Ovis aries JEQ12_010969 (L-lactate dehydrogenase) [A0A836CSW4]

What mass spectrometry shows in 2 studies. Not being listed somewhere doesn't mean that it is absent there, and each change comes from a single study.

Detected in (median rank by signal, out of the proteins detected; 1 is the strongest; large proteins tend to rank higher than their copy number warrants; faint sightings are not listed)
sperm — rank 8 of 580 (1 study)

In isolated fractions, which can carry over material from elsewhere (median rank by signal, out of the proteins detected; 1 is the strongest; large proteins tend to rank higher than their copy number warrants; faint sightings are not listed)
amniotic epithelial cells, microvesicle-depleted culture medium — rank 130 of 2100 (1 study)
amniotic epithelial cells, culture medium — rank 150 of 2400 (1 study)